== Homo sapiens CD209 antigen (CD209) ==

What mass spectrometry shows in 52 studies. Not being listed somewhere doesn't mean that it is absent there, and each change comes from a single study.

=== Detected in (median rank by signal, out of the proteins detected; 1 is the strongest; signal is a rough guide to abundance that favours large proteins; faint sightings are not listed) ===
- monocyte-derived dendritic cells: rank 260 of 2100 (1 study)
- circulating osteoprogenitor cells: rank 580 of 2900 (1 study)
- thoracic aorta: rank 1200 of 6800 (1 study)
- pleura: rank 1200 of 5500 (1 study)
- urine: rank 680 of 1700 (6 studies, 450 to 930)
- tumor-associated macrophages: rank 1300 of 4700 (2 studies, 600 to 2000)
- carotid atherosclerotic plaque: rank 1400 of 4400 (1 study)
- lymph node perfusate: rank 840 of 1500 (1 study)
- monocyte-derived macrophages: rank 1700 of 5700 (4 studies, 190 to 3400)
- breast: rank 2000 of 7300 (1 study)
- melanoma: rank 2100 of 7300 (1 study)
- skin: rank 1800 of 4700 (3 studies, 1600 to 3100)
- vertebra: rank 2000 of 5700 (1 study)
- colorectal tumor: rank 2800 of 10000 (1 study)
- synovial membrane: rank 2600 of 7000 (1 study)
- craniopharyngioma: rank 2500 of 5300 (1 study)
- placental villi: rank 2000 of 3200 (1 study)
- aortic valve: rank 2200 of 3800 (1 study)
- THP-1 macrophages: rank 2500 of 5200 (2 studies, 2100 to 3000)
- placental villi (Homo sapiens with Zika virus): rank 2000 of 3200 (1 study)
- head and neck squamous cell carcinoma tumor: rank 3400 of 9200 (1 study)
- skull: rank 2600 of 5100 (1 study)
- monocyte-derived mature dendritic cells (Homo sapiens with Human alphaherpesvirus 1): rank 2400 of 3900 (1 study)
- monocyte-derived mature dendritic cells: rank 2400 of 3900 (1 study)
- mature monocyte-derived dendritic cells (Homo sapiens with human herpesvirus 2): rank 2500 of 3800 (1 study)
- monocyte-derived mature dendritic cells (Homo sapiens with Human alphaherpesvirus 2): rank 2500 of 3900 (1 study)
- colon mucosa: rank 2700 of 4200 (1 study)
- mature monocyte-derived dendritic cells: rank 2600 of 3800 (1 study)
- macrophages: rank 2600 of 3900 (1 study)
- AML cells: rank 3700 of 6600 (1 study)
- kidney: rank 3800 of 6400 (1 study)
- colon: rank 3300 of 4800 (1 study)
- ovarian tumor: rank 4800 of 8900 (1 study)
- interventricular septum: rank 3800 of 5400 (1 study)
- lung: rank 4700 of 8300 (2 studies, 2300 to 7100)
- colon goblet cells: rank 4500 of 6800 (1 study)
- iPSC-derived macrophages: rank 6100 of 9100 (1 study)

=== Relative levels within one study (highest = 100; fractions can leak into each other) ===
- Kupffer cells 100
- stromal vascular fraction 100, white adipose tissue 40

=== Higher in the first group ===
- aneurysm tissue without thrombus vs control aorta — infrarenal abdominal aorta tissue from human adults — 4.7x (n=5)
- M2a vs M1 polarization, both in 2D culture — human macrophages cultured on type I collagen — 40x (n=2)
- M2a vs M1 polarization, both in 3D collagen gel — human macrophages cultured on type I collagen — 24x (n=2)
- 7 days after wounding vs 1 day after wounding — full-thickness skin biopsies from leg wounds of healthy older adults — 1.4x (n=14)
- interferon alpha (10 ng/mL, 16 h) vs untreated — human THP-1 monocytic cells — 1.9x (n=3)

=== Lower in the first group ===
- TGS1 knockdown vs control shRNA — human acute myeloid leukaemia cells — 1.8x (n=3)
- triple-negative breast tumor vs matched adjacent non-tumor tissue — surgically resected breast tissue from patients with triple-negative breast cancer — 8.8x (n=9)
- colon tumour vs non-tumour mucosa — extracellular vesicles isolated from the interstitium of human colon tissue — 4.2x (n=10)
- metformin vs no metformin, both with IFN-gamma — human monocyte-derived macrophages — 1.8x (n=8)
- CAF-induced MDSC vs immature dendritic cells — monocyte-derived myeloid cells from healthy human blood donors — quantified only in Immature DC (n=3)

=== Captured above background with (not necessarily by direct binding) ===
- 1 µM XO44 probe vs no probe (DMSO only) — XO44 probe pull-downs from human MV4-11 cells — quantified only in Probe only (n=2)

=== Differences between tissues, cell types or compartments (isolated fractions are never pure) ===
- whole adipose tissue vs stromal vascular fraction — Homo sapiens — 2.4x lower (n=7)